**Bacillus subtilis Putative dipeptidase YtjP (ytjP)**

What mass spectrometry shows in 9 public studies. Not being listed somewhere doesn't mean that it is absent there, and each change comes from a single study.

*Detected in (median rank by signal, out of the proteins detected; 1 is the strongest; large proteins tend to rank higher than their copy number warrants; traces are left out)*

• spores and germinating cells [#290 of 1500 (1 study)]
• pellicle biofilm [#490 of 2500 (1 study)]
• spores [#460 of 1300 (1 study)]
• cultured cells [#620 of 1700 (6 studies, 360 to 650)]

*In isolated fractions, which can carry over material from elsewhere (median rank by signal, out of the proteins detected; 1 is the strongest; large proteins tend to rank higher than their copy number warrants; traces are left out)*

• cultured cells, soluble fraction [#440 of 1700 (1 study)]

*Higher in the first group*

• 3% ethanol (60 min) vs untreated — Bacillus subtilis PY79 wild-type cells — 2.7× (n=3)
• 3% ethanol (60 min) vs untreated, in stressosome deletion strain — Bacillus subtilis PY79 cells with clean deletion of rsbRA-rsbS and all other stressosome components — 2.9× (n=3)
• 3% ethanol (60 min) vs untreated, in rsbRA/rsbS stop-codon strain — Bacillus subtilis PY79 cells with stop codons in rsbRA and rsbS and deletion of other stressosome components — 3.4× (n=3)
• transition phase vs late exponential phase, wild type — Bacillus subtilis 168 cells grown in LB — 1.5× (n=4)
• 32 h vs 8 h of biofilm growth — pellicle biofilm of Bacillus subtilis NCIB 3610 — 1.8× (n=3)